gcvT Aminomethyltransferase in Pseudomonas putida

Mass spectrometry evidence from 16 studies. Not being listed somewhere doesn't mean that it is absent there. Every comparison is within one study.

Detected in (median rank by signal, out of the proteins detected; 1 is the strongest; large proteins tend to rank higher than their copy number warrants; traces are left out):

- cultured cells [no. 830 of 2000 (15 studies, middle half 730 to 900)]

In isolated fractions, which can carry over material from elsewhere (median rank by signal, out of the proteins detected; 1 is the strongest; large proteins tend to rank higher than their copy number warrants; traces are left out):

- cultured cells, membranes [no. 450 of 2400 (1 study)]

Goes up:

- 24 h vs 8 h in deepwell plates, in Pseudomonas putida KT2440 engineered strain 2595: 1.7-fold (n=3)
- 48 h vs 8 h in deepwell plates, in Pseudomonas putida KT2440 engineered strain 2595: 2-fold (n=3)
- 24 h vs 8 h in tubes, in Pseudomonas putida KT2440 engineered strain 2595: 1.8-fold (n=3)
- 48 h vs 8 h in tubes, in Pseudomonas putida KT2440 engineered strain 2595: 2.5-fold (n=3)

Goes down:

- 2-aminoethylphosphonate as sole phosphorus source vs low phosphate, in membrane-enriched fraction of cultured Pseudomonas putida BIRD-1 ΔaepXVW mutant cells: 1.7-fold (n=3)
- isoprenol vs no isoprenol, in Pseudomonas putida KT2440 strain HGL0640 cultured in M9 glucose medium: 1.5-fold (n=3)
- 1 g/L isoprenol vs glucose, in Pseudomonas putida KT2440 wild-type cells carrying plasmid pTE518: 1.9-fold (n=2)
- CRISPRi PP_0812+PP_0815+PP_4189 vs control strain, in Pseudomonas putida KT2440 CRISPRi strains engineered for isoprenol production: 1.7-fold (n=3)
- acetate-evolved clone vs parental strain, both grown in 100 mM acetate, in genome-reduced Pseudomonas putida KT2440 SEM1.4 cells grown on acetate minimal medium: 3-fold (n=4)
- gacA E197K and fabB L77P double mutant vs parental strain, both grown in 100 mM acetate, in genome-reduced Pseudomonas putida KT2440 SEM1.4 cells grown on acetate minimal medium: 2.7-fold (n=4)